Title: H2AC10, Histone H2A, Equus caballus

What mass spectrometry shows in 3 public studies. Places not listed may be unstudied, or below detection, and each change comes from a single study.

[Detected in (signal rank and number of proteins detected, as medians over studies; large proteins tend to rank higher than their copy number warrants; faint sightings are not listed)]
- myofibroblasts	no. 130 of 3200 (1 study)
- left atrium	no. 820 of 2800 (2 studies, 620 to 1000)
- right atrium	no. 1400 of 3000 (1 study)
- left ventricle	no. 1500 of 2700 (1 study)